Title: gapdhs – Glyceraldehyde-3-phosphate dehydrogenase in Danio rerio

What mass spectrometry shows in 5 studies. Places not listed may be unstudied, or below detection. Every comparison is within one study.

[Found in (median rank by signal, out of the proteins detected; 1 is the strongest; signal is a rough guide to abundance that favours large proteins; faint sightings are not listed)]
  eye — #64 of 2700 (1 study)
  atrium — #160 of 5300 (1 study)
  larva — #190 of 6000 (1 study)
  ventricle — #250 of 5000 (1 study)
  embryo — #280 of 1500 (1 study)
  larval trunk — #1200 of 6800 (1 study)

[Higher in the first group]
  bbs1 knockout vs wild type [whole eyes of adult zebrafish]: 1.7x (n=4)